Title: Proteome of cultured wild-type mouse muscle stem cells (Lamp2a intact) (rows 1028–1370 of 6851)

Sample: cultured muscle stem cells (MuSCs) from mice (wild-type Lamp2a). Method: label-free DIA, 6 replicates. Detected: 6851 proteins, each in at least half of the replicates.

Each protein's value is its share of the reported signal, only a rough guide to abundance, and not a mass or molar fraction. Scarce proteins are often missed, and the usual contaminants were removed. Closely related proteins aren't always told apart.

UMP-CMP kinase (Cmpk1): 140 ppm; Spermidine synthase (Srm): 140 ppm; E3 ubiquitin-protein ligase MYCBP2 (Mycbp2): 140 ppm; Hypoxanthine-guanine phosphoribosyltransferase (Hprt1): 140 ppm; U6 snRNA-associated Sm-like protein LSm7 (Lsm7): 140 ppm; Trifunctional purine biosynthetic protein adenosine-3 (Gart): 140 ppm; Junctional sarcoplasmic reticulum protein 1 (Jsrp1): 140 ppm; Extended synaptotagmin-1 (Esyt1): 140 ppm; Ataxin-2-like protein (Atxn2l): 140 ppm; Cytochrome c oxidase subunit 6B1 (Cox6b1): 140 ppm; Prosaposin (Psap): 130 ppm; DnaJ homolog subfamily C member 8 (Dnajc8): 130 ppm; Heterogeneous nuclear ribonucleoprotein U-like protein 1 (Hnrnpul1): 130 ppm; Aldo-keto reductase family 1 member A1 (Akr1a1): 130 ppm; Tubulin--tyrosine ligase-like protein 12 (Ttll12): 130 ppm; Thymocyte nuclear protein 1 (Thyn1): 130 ppm; Nucleoprotein TPR (Tpr): 130 ppm; Chromodomain-helicase-DNA-binding protein 4 (Chd4): 130 ppm; Myosin-7 (Myh7): 130 ppm; Radixin (Rdx): 130 ppm; Copine-1 (Cpne1): 130 ppm; LIM and SH3 domain protein 1 (Lasp1): 130 ppm; Leucine-rich repeat neuronal protein 1 (Lrrn1): 130 ppm; von Willebrand factor A domain-containing protein 5A (Vwa5a): 130 ppm; Ubiquitin carboxyl-terminal hydrolase 7 (Usp7): 130 ppm; Nucleolar transcription factor 1 (Ubtf): 130 ppm; Thioredoxin domain-containing protein 17 (Txndc17): 130 ppm.
Striatin (Strn): 130 ppm; Proteasomal ubiquitin receptor ADRM1 (Adrm1): 130 ppm; 26S proteasome non-ATPase regulatory subunit 3 (Psmd3): 130 ppm; PEST proteolytic signal-containing nuclear protein (Pcnp): 130 ppm; Luc7-like protein 3 (Luc7l3): 130 ppm; DDB1- and CUL4-associated factor 8 (Dcaf8): 130 ppm; DCC-interacting protein 13-alpha (Appl1): 130 ppm; Cation-dependent mannose-6-phosphate receptor (M6pr): 130 ppm; Signal recognition particle subunit SRP54 (Srp54): 130 ppm; cAMP-dependent protein kinase type II-beta regulatory subunit (Prkar2b): 130 ppm; Microtubule-associated protein RP/EB family member 1 (Mapre1): 130 ppm; Transformer-2 protein homolog alpha (Tra2a): 130 ppm; U1 small nuclear ribonucleoprotein A (Snrpa): 130 ppm; Rho GTPase-activating protein 1 (Arhgap1): 130 ppm; ARF GTPase-activating protein GIT1 (Git1): 130 ppm; Cold-inducible RNA-binding protein (Cirbp): 130 ppm; Lysosome-associated membrane glycoprotein 1 (Lamp1): 130 ppm; MAP7 domain-containing protein 1 (Map7d1): 130 ppm; Kinesin light chain 2 (Klc2): 130 ppm; Ubiquitin-associated protein 2-like (Ubap2l): 130 ppm; Protein SEC13 homolog (Sec13): 130 ppm; Cytochrome c1, heme protein, mitochondrial (Cyc1): 130 ppm; NEDD8-conjugating enzyme UBE2F (Ube2f): 130 ppm; Aminopeptidase B (Rnpep): 130 ppm; PDZ and LIM domain protein 1 (Pdlim1): 130 ppm; FACT complex subunit SSRP1 (Ssrp1): 130 ppm; Sorting and assembly machinery component 50 homolog (Samm50): 130 ppm.
Palladin (Palld): 130 ppm; Vesicle transport protein GOT1B (Golt1b): 130 ppm; DNA topoisomerase 2-alpha (Top2a): 130 ppm; Ubiquilin-1 (Ubqln1): 130 ppm; Protein bicaudal D homolog 2 (Bicd2): 130 ppm; Putative adenosylhomocysteinase 3 (Ahcyl2/Ahcyl1): 130 ppm; Transportin-2 (Tnpo2): 130 ppm; Collagen alpha-1(XII) chain (Col12a1): 130 ppm; WD40 repeat-containing protein SMU1 (Smu1): 130 ppm; Ras-related protein Rab-1B (Rab1b): 130 ppm; Phosphatidylinositol-binding clathrin assembly protein (Picalm): 130 ppm; Leucyl-cystinyl aminopeptidase (Lnpep): 130 ppm; Protein kinase C and casein kinase substrate in neurons protein 2 (Pacsin2): 130 ppm; Lysosome-associated membrane glycoprotein 2 (Lamp2): 130 ppm; Tumor protein D54 (Tpd52l2): 130 ppm; Sideroflexin-3 (Sfxn3): 130 ppm; Glyoxalase domain-containing protein 4 (Glod4): 130 ppm; Large neutral amino acids transporter small subunit 1 (Slc7a5): 130 ppm; ATP synthase peripheral stalk subunit OSCP, mitochondrial (Atp5po): 130 ppm; U6 snRNA-associated Sm-like protein LSm4 (Lsm4): 130 ppm; La-related protein 1 (Larp1): 130 ppm; RRP12-like protein (Rrp12): 130 ppm; Dihydrofolate reductase (Dhfr): 130 ppm; BAR/IMD domain-containing adapter protein 2-like 1 (Baiap2l1): 130 ppm; Kelch-like protein 41 (Klhl41): 120 ppm; Immunity-related GTPase family Q protein (Irgq): 120 ppm; Rab GDP dissociation inhibitor alpha (Gdi1): 120 ppm.
ATP synthase peripheral stalk subunit b, mitochondrial (Atp5pb): 120 ppm; Transmembrane protein 263 (Tmem263): 120 ppm; Proteasome adapter and scaffold protein ECM29 (Ecpas): 120 ppm; Prefoldin subunit 2 (Pfdn2): 120 ppm; Adenylyl cyclase-associated protein 2 (Cap2): 120 ppm; RNA-binding protein 12 (Rbm12): 120 ppm; 26S proteasome non-ATPase regulatory subunit 11 (Psmd11): 120 ppm; Endothelial differentiation-related factor 1 (Edf1): 120 ppm; Tensin-3 (Tns3): 120 ppm; Structural maintenance of chromosomes protein 3 (Smc3): 120 ppm; YTH domain-containing family protein 3 (Ythdf3): 120 ppm; Poly [ADP-ribose] polymerase 1 (Parp1): 120 ppm; Probable E3 ubiquitin-protein ligase IRF2BPL (Irf2bpl): 120 ppm; NK-tumor recognition protein (Nktr): 120 ppm; Tyrosine--tRNA ligase, cytoplasmic (Yars1): 120 ppm; Uncharacterized protein C11orf98 homolog (Q9D937): 120 ppm; Chromobox protein homolog 1 (Cbx1): 120 ppm; eIF5-mimic protein 1 (Bzw2): 120 ppm; Structural maintenance of chromosomes protein 1A (Smc1a): 120 ppm; ADP-ribosylhydrolase ARH1 (Adprh): 120 ppm; Protein phosphatase 3 catalytic subunit alpha (Ppp3ca): 120 ppm; Synapse-associated protein 1 (Syap1): 120 ppm; GTP-binding protein 4 (Gtpbp4): 120 ppm; DnaJ homolog subfamily B member 11 (Dnajb11): 120 ppm; Deoxynucleoside triphosphate triphosphohydrolase SAMHD1 (Samhd1): 120 ppm; Bcl-2-like protein 13 (Bcl2l13): 120 ppm; mRNA turnover protein 4 homolog (Mrto4): 120 ppm.
Signal recognition particle 14 kDa protein (Srp14): 120 ppm; Large ribosomal subunit protein eL37 (Rpl37): 120 ppm; Succinate--CoA ligase [GDP-forming] subunit beta, mitochondrial (Suclg2): 120 ppm; 1,5-anhydro-D-fructose reductase (Akr1e2): 120 ppm; Protein arginine N-methyltransferase 5 (Prmt5): 120 ppm; Ribosome maturation protein SBDS (Sbds): 120 ppm; Kinesin light chain 1 (Klc1): 120 ppm; Cytochrome b-c1 complex subunit 1, mitochondrial (Uqcrc1): 120 ppm; CYFIP-related Rac1 interactor B (Cyrib): 120 ppm; mRNA cap guanine-N(7) methyltransferase (Rnmt): 120 ppm; PHD finger-like domain-containing protein 5A (Phf5a): 120 ppm; V-type proton ATPase catalytic subunit A (Atp6v1a): 120 ppm; ATP-binding cassette sub-family E member 1 (Abce1): 120 ppm; Supervillin (Svil): 120 ppm; Sorting nexin-3 (Snx3): 120 ppm; KN motif and ankyrin repeat domain-containing protein 2 (Kank2): 120 ppm; Spartin (Spart): 120 ppm; Platelet-activating factor acetylhydrolase IB subunit beta (Pafah1b1): 120 ppm; Signal peptidase complex subunit 2 (Spcs2): 120 ppm; TAF6-like RNA polymerase II p300/CBP-associated factor-associated factor 65 kDa subunit 6L (Taf6l): 120 ppm; UDP-N-acetylglucosamine--peptide N-acetylglucosaminyltransferase 110 kDa subunit (Ogt): 120 ppm; AP-2 complex subunit beta (Ap2b1): 120 ppm; Mitochondrial import receptor subunit TOM40 homolog (Tomm40): 120 ppm; Basigin (Bsg): 120 ppm; Double-strand-break repair protein rad21 homolog (Rad21): 120 ppm; Stromal interaction molecule 1 (Stim1): 120 ppm; Serrate RNA effector molecule homolog (Srrt): 120 ppm.
Beta-glucuronidase (Gusb): 120 ppm; HEAT repeat-containing protein 3 (Heatr3): 120 ppm; Eukaryotic translation initiation factor 3 subunit F (Eif3f): 120 ppm; Protein FAM98B (Fam98b): 120 ppm; Triokinase/FMN cyclase (Tkfc): 120 ppm; Clustered mitochondria protein homolog (Cluh): 120 ppm; ENSEMBL:ENSBTAP00000007350: 120 ppm; Caveolae-associated protein 4 (Cavin4): 120 ppm; Sorting nexin-5 (Snx5): 120 ppm; Unconventional myosin-Ic (Myo1c): 120 ppm; Sentrin-specific protease 3 (Senp3): 120 ppm; Carboxypeptidase D (Cpd): 120 ppm; Pyruvate carboxylase, mitochondrial (Pc): 120 ppm; 14-3-3 protein eta (Ywhah): 120 ppm; Cleavage and polyadenylation specificity factor subunit 7 (Cpsf7): 120 ppm; F-box/WD repeat-containing protein 11 (Fbxw11): 120 ppm; Endoplasmic reticulum-Golgi intermediate compartment protein 1 (Ergic1): 120 ppm; Small acidic protein (Smap): 120 ppm; Twinfilin-1 (Twf1): 120 ppm; Kinesin-like protein KIF1B (Kif1b): 120 ppm; Vesicular integral-membrane protein VIP36 (Lman2): 110 ppm; U2 snRNP-associated SURP motif-containing protein (U2surp): 110 ppm; 2-oxoglutarate dehydrogenase complex component E1 (Ogdh): 110 ppm; Coatomer subunit gamma-1 (Copg1): 110 ppm; MYG1 exonuclease (Myg1): 110 ppm; Ras-related protein Rab-18 (Rab18): 110 ppm; Golgi resident protein GCP60 (Acbd3): 110 ppm.
Isocitrate dehydrogenase [NADP] cytoplasmic (Idh1): 110 ppm; ATP synthase peripheral stalk subunit d, mitochondrial (Atp5pd): 110 ppm; Probable ATP-dependent RNA helicase DDX47 (Ddx47): 110 ppm; Band 4.1-like protein 1 (Epb41l1): 110 ppm; 26S proteasome non-ATPase regulatory subunit 13 (Psmd13): 110 ppm; cAMP-dependent protein kinase catalytic subunit alpha (Prkaca): 110 ppm; Large proline-rich protein BAG6 (Bag6): 110 ppm; E3 ubiquitin-protein ligase UBR4 (Ubr4): 110 ppm; Myosin-8 (Myh8): 110 ppm; 5'-3' exonuclease PLD3 (Pld3): 110 ppm; Wolframin (Wfs1): 110 ppm; Ubiquitin-conjugating enzyme E2 Z (Ube2z): 110 ppm; MICOS complex subunit Mic27 (Apool): 110 ppm; Xin actin-binding repeat-containing protein 1 (Xirp1): 110 ppm; ADP-ribose glycohydrolase MACROD1 (Macrod1): 110 ppm; RNA-binding protein Ro60 (RO60): 110 ppm; LIM and senescent cell antigen-like-containing domain protein 1 (Lims1): 110 ppm; Glycerol-3-phosphate dehydrogenase, mitochondrial (Gpd2): 110 ppm; Apoptosis-inducing factor 1, mitochondrial (Aifm1): 110 ppm; Phenylalanine--tRNA ligase alpha subunit (Farsa): 110 ppm; Carnitine O-palmitoyltransferase 1, liver isoform (Cpt1a): 110 ppm; Serine/arginine-rich splicing factor 9 (Srsf9): 110 ppm; Isocitrate dehydrogenase [NAD] subunit gamma 1, mitochondrial (Idh3g): 110 ppm; Trifunctional enzyme subunit beta, mitochondrial (Hadhb): 110 ppm; UBX domain-containing protein 1 (Ubxn1): 110 ppm; COP9 signalosome complex subunit 2 (Cops2): 110 ppm; Perilipin-3 (Plin3): 110 ppm.
Acid ceramidase (Asah1): 110 ppm; Interferon-stimulated 20 kDa exonuclease-like 2 (Isg20l2): 110 ppm; 3-hydroxyisobutyrate dehydrogenase, mitochondrial (Hibadh): 110 ppm; Ubiquitin carboxyl-terminal hydrolase 9X (Usp9x): 110 ppm; DNA topoisomerase 2-beta (Top2b): 110 ppm; Protein-glucosylgalactosylhydroxylysine glucosidase (Pgghg): 110 ppm; Glutamine--fructose-6-phosphate aminotransferase [isomerizing] 1 (Gfpt1): 110 ppm; Myosin regulatory light polypeptide 9 (Myl9): 110 ppm; Leucine-rich PPR motif-containing protein, mitochondrial (Lrpprc): 110 ppm; Elongation factor-like GTPase 1 (Efl1): 110 ppm; Piezo-type mechanosensitive ion channel component 1 (Piezo1): 110 ppm; Activity-dependent neuroprotector homeobox protein (Adnp): 110 ppm; NEDD8-activating enzyme E1 catalytic subunit (Uba3): 110 ppm; Outer mitochondrial transmembrane helix translocase (Atad1): 110 ppm; Interferon-activable protein 211 (Ifi211/Ifi204): 110 ppm; Caveolae-associated protein 2 (Cavin2): 110 ppm; Ras GTPase-activating protein-binding protein 2 (G3bp2): 110 ppm; Neurofibromin (Nf1): 110 ppm; ATP-dependent RNA helicase DDX42 (Ddx42): 110 ppm; Eukaryotic translation initiation factor 3 subunit I (Eif3i): 110 ppm; LIM domain-binding protein 3 (Ldb3): 110 ppm; Ubiquitin carboxyl-terminal hydrolase 10 (Usp10): 110 ppm; Protein phosphatase 1G (Ppm1g): 110 ppm; Phosphoglucomutase-1 (Pgm1): 110 ppm; Cleavage and polyadenylation specificity factor subunit 6 (Cpsf6): 110 ppm; Synaptic vesicle membrane protein VAT-1 homolog (Vat1): 110 ppm; SEC23-interacting protein (Sec23ip): 110 ppm.
Protein transport protein Sec61 subunit alpha isoform 1 (Sec61a1): 110 ppm; Myosin-1 (Myh1): 110 ppm; Cytosolic purine 5'-nucleotidase (Nt5c2): 110 ppm; Scaffold protein ILK (Ilk): 110 ppm; Mismatch repair endonuclease PMS2 (Pms2): 110 ppm; Low molecular weight phosphotyrosine protein phosphatase (Acp1): 110 ppm; Pleckstrin homology-like domain family B member 1 (Phldb1): 110 ppm; Annexin A11 (Anxa11): 110 ppm; BRISC and BRCA1-A complex member 1 (Babam1): 110 ppm; Collagen alpha-2(I) chain (Col1a2): 110 ppm; Nuclear inhibitor of protein phosphatase 1 (Ppp1r8): 110 ppm; Heterogeneous nuclear ribonucleoprotein L-like (Hnrnpll): 110 ppm; BRISC complex subunit Abraxas 2 (Abraxas2): 110 ppm; Nck-associated protein 1 (Nckap1): 110 ppm; CD63 antigen (Cd63): 110 ppm; Small nuclear ribonucleoprotein F (Snrpf): 110 ppm; DNA-directed RNA polymerases I, II, and III subunit RPABC1 (Polr2e): 110 ppm; Mitochondrial inner membrane m-AAA protease component AFG3L2 (Afg3l2): 110 ppm; Surfeit locus protein 4 (Surf4): 110 ppm; Glycogen phosphorylase, brain form (Pygb): 110 ppm; Protein Dr1 (Dr1): 110 ppm; Selenide, water dikinase 2 (Sephs2): 110 ppm; Small ribosomal subunit protein uS15m (Mrps15): 110 ppm; SWI/SNF-related matrix-associated actin-dependent regulator of chromatin subfamily A member 4 (Smarca4): 110 ppm; Acetyl-CoA acetyltransferase, mitochondrial (Acat1): 110 ppm; BOS complex subunit NOMO1 (Nomo1): 110 ppm; Inosine-5'-monophosphate dehydrogenase 1 (Impdh1): 110 ppm.
Deoxyuridine 5'-triphosphate nucleotidohydrolase (Dut): 110 ppm; 55 kDa erythrocyte membrane protein (Mpp1): 110 ppm; Vacuolar protein sorting-associated protein 35 (Vps35): 110 ppm; Arginine and glutamate-rich protein 1 (Arglu1): 110 ppm; Polycomb protein EED (Eed): 110 ppm; 3-ketoacyl-CoA thiolase A, peroxisomal (Acaa1a): 110 ppm; GDP-L-fucose synthase (Gfus): 110 ppm; Calcium homeostasis endoplasmic reticulum protein (Cherp): 110 ppm; Ferritin light chain 1 (Ftl1): 110 ppm; V-type proton ATPase subunit B, brain isoform (Atp6v1b2): 110 ppm; Sulfiredoxin-1 (Srxn1): 110 ppm; Coiled-coil domain-containing protein 93 (Ccdc93): 110 ppm; Dolichyl-diphosphooligosaccharide--protein glycosyltransferase subunit STT3A (Stt3a): 110 ppm; DNA mismatch repair protein Msh2 (Msh2): 110 ppm; Proteolipid protein 2 (Plp2): 110 ppm; Torsin-1B (Tor1b): 110 ppm; Glypican-1 (Gpc1): 110 ppm; Drebrin (Dbn1): 110 ppm; Reticulon-2 (Rtn2): 110 ppm; Signal transducing adapter molecule 1 (Stam): 110 ppm; Mitogen-activated protein kinase kinase kinase 20 (Map3k20): 110 ppm; Hexokinase-2 (Hk2): 110 ppm; DENN domain-containing protein 5B (Dennd5b): 110 ppm; Cell division cycle and apoptosis regulator protein 1 (Ccar1): 110 ppm; Propionyl-CoA carboxylase alpha chain, mitochondrial (Pcca): 110 ppm; Transcriptional repressor p66 alpha (Gatad2a): 110 ppm; Cyclin-dependent kinase 4 (Cdk4): 110 ppm.
Sorting nexin-12 (Snx12): 110 ppm; Eukaryotic translation initiation factor 1A, X-chromosomal (Eif1ax): 110 ppm; Guanine nucleotide-exchange factor SEC12 (Preb): 110 ppm; Rho GTPase-activating protein 5 (Arhgap5): 100 ppm; Tyrosine-protein kinase CSK (Csk): 100 ppm; Dynactin subunit 1 (Dctn1): 100 ppm; Protein wntless homolog (Wls): 100 ppm; Scaffold attachment factor B1 (Safb): 100 ppm; WD repeat domain phosphoinositide-interacting protein 3 (Wdr45b): 100 ppm; Pre-mRNA-processing factor 40 homolog A (Prpf40a): 100 ppm; Secernin-1 (Scrn1): 100 ppm; Chromatin target of PRMT1 protein (Chtop): 100 ppm; Histone acetyltransferase type B catalytic subunit (Hat1): 100 ppm; SH3 domain-containing kinase-binding protein 1 (Sh3kbp1): 100 ppm; Pyruvate dehydrogenase E1 component subunit beta, mitochondrial (Pdhb): 100 ppm; Casein kinase II subunit beta (Csnk2b): 100 ppm; Pre-mRNA-splicing factor 38B (Prpf38b): 100 ppm; Nuclear cap-binding protein subunit 1 (Ncbp1): 100 ppm; Ras-related protein Rab-22A (Rab22a/Rab31): 100 ppm; RNA-binding protein FXR2 (Fxr2): 100 ppm; Uridine 5'-monophosphate synthase (Umps): 100 ppm; Cullin-1 (Cul1): 100 ppm; Craniofacial development protein 1 (Cfdp1): 100 ppm; Ubiquilin-4 (Ubqln4): 100 ppm; Exportin-7 (Xpo7): 100 ppm; Integrin beta-1-binding protein 2 (Itgb1bp2): 100 ppm; Hippocalcin-like protein 1 (Hpcal1): 100 ppm.
Short-chain specific acyl-CoA dehydrogenase, mitochondrial (Acads): 100 ppm; Torsin-1A-interacting protein 1 (Tor1aip1): 100 ppm; Charged multivesicular body protein 3 (Chmp3): 100 ppm; Cordon-bleu protein-like 1 (Cobll1): 100 ppm; Troponin T, cardiac muscle (Tnnt2): 100 ppm; THUMP domain-containing protein 1 (Thumpd1): 100 ppm; Aldehyde dehydrogenase family 16 member A1 (Aldh16a1): 100 ppm; Heat shock protein beta-2 (Hspb2): 100 ppm; Ubiquitin carboxyl-terminal hydrolase isozyme L5 (Uchl5): 100 ppm; CD9 antigen (Cd9): 100 ppm; Rap guanine nucleotide exchange factor 2 (Rapgef2): 100 ppm; NADH dehydrogenase [ubiquinone] 1 alpha subcomplex subunit 13 (Ndufa13): 100 ppm; Phosphoribosylformylglycinamidine synthase (Pfas): 100 ppm; Cytosolic non-specific dipeptidase (Cndp2): 100 ppm; Large ribosomal subunit protein uL14m (Mrpl14): 100 ppm; Lysosome membrane protein 2 (Scarb2): 100 ppm; Nuclear pore complex protein Nup50 (Nup50): 100 ppm; Translocon-associated protein subunit gamma (Ssr3): 100 ppm; Constitutive coactivator of PPAR-gamma-like protein 1 (FAM120A): 100 ppm; Transforming protein RhoA (Rhoa): 100 ppm; Heat shock 70 kDa protein 4L (Hspa4l): 100 ppm; Cyclin-G-associated kinase (Gak): 100 ppm; Serine/threonine-protein phosphatase 6 regulatory subunit 3 (Ppp6r3): 100 ppm; Perilipin-2 (Plin2): 100 ppm; Nucleolar protein 11 (Nol11): 100 ppm; Sepiapterin reductase (Spr): 100 ppm; N-alpha-acetyltransferase 50 (Naa50): 100 ppm.
Adenylate kinase 2, mitochondrial (Ak2): 100 ppm; ATP-dependent 6-phosphofructokinase, liver type (Pfkl): 100 ppm; Acidic fibroblast growth factor intracellular-binding protein (Fibp): 100 ppm; Fragile X messenger ribonucleoprotein 1 (Fmr1): 100 ppm; Serine protease HTRA2, mitochondrial (Htra2): 100 ppm; Lysosomal protective protein (Ctsa): 100 ppm; Long-chain-fatty-acid--CoA ligase 1 (Acsl1): 100 ppm; NudC domain-containing protein 1 (Nudcd1): 100 ppm; U6 snRNA-associated Sm-like protein LSm2 (Lsm2): 100 ppm; Developmentally-regulated GTP-binding protein 2 (Drg2): 100 ppm; ATP-dependent DNA helicase Q5 (Recql5): 99 ppm; RNA binding protein fox-1 homolog 2 (Rbfox2): 99 ppm; Plasma membrane calcium-transporting ATPase 1 (Atp2b1): 99 ppm; Nardilysin (Nrdc): 99 ppm; Splicing factor 3A subunit 3 (Sf3a3): 99 ppm; Cdc42-interacting protein 4 (Trip10): 99 ppm; Mitochondrial 2-oxoglutarate/malate carrier protein (Slc25a11): 99 ppm; Sphingosine-1-phosphate lyase 1 (Sgpl1): 99 ppm; Mortality factor 4-like protein 2 (Morf4l2): 99 ppm.